# Macaca fascicularis ATP synthase F1 subunit epsilon (ATP5F1E)

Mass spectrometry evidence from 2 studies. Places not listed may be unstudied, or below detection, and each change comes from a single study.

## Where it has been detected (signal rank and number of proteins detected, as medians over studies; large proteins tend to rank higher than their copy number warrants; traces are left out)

- cerebral cortex: #1100 of 5300 (1 study)
- spinal cord: #1100 of 5200 (1 study)

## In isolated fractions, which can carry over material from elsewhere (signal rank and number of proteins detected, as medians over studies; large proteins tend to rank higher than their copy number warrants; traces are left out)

- cerebral cortex, synaptosomes: #330 of 7900 (1 study)